**ADORA1 – Adenosine receptor A1 in Homo sapiens [P30542]**

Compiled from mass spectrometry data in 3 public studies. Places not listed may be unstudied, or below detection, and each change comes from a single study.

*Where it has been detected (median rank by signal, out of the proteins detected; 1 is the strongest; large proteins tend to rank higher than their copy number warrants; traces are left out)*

• CA1 region of hippocampus | rank 2700 of 5300 (1 study)
• entorhinal cortex | rank 2600 of 4800 (1 study)
• hippocampus | rank 2800 of 5300 (1 study)
• perirhinal cortex | rank 2800 of 4900 (1 study)
• prefrontal cortex | rank 5600 of 8500 (1 study)

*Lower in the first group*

• human U251 glioblastoma cells under continuous temozolomide treatment | temozolomide for 6 days vs untreated | 6.9x (n=5)
• human U251 glioblastoma cells under continuous temozolomide treatment | temozolomide for 10 days vs untreated | 3.3x (n=5)